# CNE1 – Calnexin homolog, Saccharomyces cerevisiae [P27825]

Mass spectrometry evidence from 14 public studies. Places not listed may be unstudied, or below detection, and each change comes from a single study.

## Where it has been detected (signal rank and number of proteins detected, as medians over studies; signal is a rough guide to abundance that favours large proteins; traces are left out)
cultured cells; no. 2400 of 3800 (7 studies, 1800 to 2900)

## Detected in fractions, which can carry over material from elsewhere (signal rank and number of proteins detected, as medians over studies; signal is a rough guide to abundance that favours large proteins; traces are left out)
cultured cells, ER membranes, Rtn1 immunoisolation; no. 360 of 1600 (1 study)

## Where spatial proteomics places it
endoplasmic reticulum; yeast cells

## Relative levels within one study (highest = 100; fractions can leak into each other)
fractions of cultured cells: ER membranes, Rtn1 immunoisolation 100, carbonate-washed membranes 17, crude membranes 6, whole 4

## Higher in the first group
mitochondria isolated from Saccharomyces cerevisiae YPH499 cells; 37 °C vs 23 °C in wild type: 1.6× (n=4)

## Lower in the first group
Saccharomyces cerevisiae chemostat cultures at dilution rate 0.2 per hour; nitrogen limitation (C/N 50) vs carbon limitation: 1.4× (n=2)
Saccharomyces cerevisiae chemostat cultures at dilution rate 0.2 per hour; nitrogen limitation (C/N 115) vs carbon limitation: 1.7× (n=2)
clarified lysate of Saccharomyces cerevisiae BY4742 cells from log-phase culture; desiccated and rehydrated soluble fraction vs total lysate: 1.7× (n=3)

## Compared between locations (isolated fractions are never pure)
Saccharomyces cerevisiae cells expressing Elo3 bait grown in SCD complete medium; Elo3-isolated ER membranes vs whole cell lysate: 35× higher (n=3)
Saccharomyces cerevisiae cells expressing Rtn1 bait grown in SCD complete medium; Rtn1-isolated ER membranes vs whole cell lysate: 29× higher (n=3)